Title: Glycine max GR, Glutathione reductase, chloroplastic

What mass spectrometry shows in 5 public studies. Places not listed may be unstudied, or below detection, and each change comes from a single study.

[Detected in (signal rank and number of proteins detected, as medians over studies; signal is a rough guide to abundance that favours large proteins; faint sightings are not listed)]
- leaf (Glycine max with Tetranychus urticae) | #240 of 840 (1 study)
- leaf | #320 of 1400 (2 studies, 310 to 340)
- alternative protein food | #1500 of 4300 (1 study)
- seed | #2100 of 3500 (1 study)

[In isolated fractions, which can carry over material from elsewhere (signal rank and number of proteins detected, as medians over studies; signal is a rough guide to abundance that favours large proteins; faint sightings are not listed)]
- root nodule, mitochondria | #570 of 2600 (1 study)